## BT_1552 – SusC homolog in Bacteroides thetaiotaomicron [Q8A7H2]

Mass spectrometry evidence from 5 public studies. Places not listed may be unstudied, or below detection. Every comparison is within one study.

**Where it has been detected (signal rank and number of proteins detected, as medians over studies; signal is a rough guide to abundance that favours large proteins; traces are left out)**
cultured cells: #990 of 2000 (3 studies, 880 to 1300)
cultured cells (Bacteroides thetaiotaomicron with Agathobacter rectalis): #1000 of 2000 (1 study)

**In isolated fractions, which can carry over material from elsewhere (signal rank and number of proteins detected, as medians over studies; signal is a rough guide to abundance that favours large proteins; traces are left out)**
cultured cells, membranes: #120 of 3200 (1 study)
cultured cells, outer membrane vesicles: #67 of 760 (1 study)

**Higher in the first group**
outer membrane vesicles from cultures of Bacteroides thetaiotaomicron VPI-5482; glucose-6-phosphate dehydrogenase (BT1221) deletion vs wild type: 2.1-fold (n=5)
whole cells of Bacteroides thetaiotaomicron VPI-5482; ppGpp0 in rokA deletion vs rokA deletion alone: 9.1-fold (n=5)

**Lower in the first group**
whole cells of Bacteroides thetaiotaomicron VPI-5482; BT1221 (G6PDH) deletion vs wild type: 53-fold (n=6)
whole cells of Bacteroides thetaiotaomicron VPI-5482; rokA (glucokinase) deletion vs wild type: 29-fold (n=5)
whole cells of Bacteroides thetaiotaomicron VPI-5482; rokA deletion in ppGpp0 background vs ppGpp0 alone: 3.3-fold (n=6)